# Chlorophyll a-b binding protein, chloroplastic (VIT_19s0014g00160) in Vitis vinifera

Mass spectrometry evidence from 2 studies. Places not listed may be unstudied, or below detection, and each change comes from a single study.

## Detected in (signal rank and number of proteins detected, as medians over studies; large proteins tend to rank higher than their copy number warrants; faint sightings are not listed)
- young leaf: rank 120 of 2400 (1 study)
- young leaf (Vitis vinifera with Grapevine red blotch virus): rank 120 of 2400 (1 study)
- leaf (Vitis vinifera with Grapevine red blotch virus): rank 540 of 3000 (1 study)
- leaf petiole: rank 670 of 3900 (1 study)
- leaf: rank 580 of 2900 (1 study)
- leaf petiole (Vitis vinifera with Grapevine red blotch virus): rank 760 of 4000 (1 study)
- berry mesocarp: rank 700 of 1400 (1 study)

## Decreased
- berry mesocarp of Niagara Rosada grapevine | veraison vs pre-veraison | 6.7-fold (n=3)
- berry mesocarp of Niagara Rosada grapevine | post-veraison vs pre-veraison | quantified only in Pre-veraison (n=3)
- berry mesocarp of Niagara Rosada grapevine | post-veraison vs veraison | quantified only in Veraison (n=3)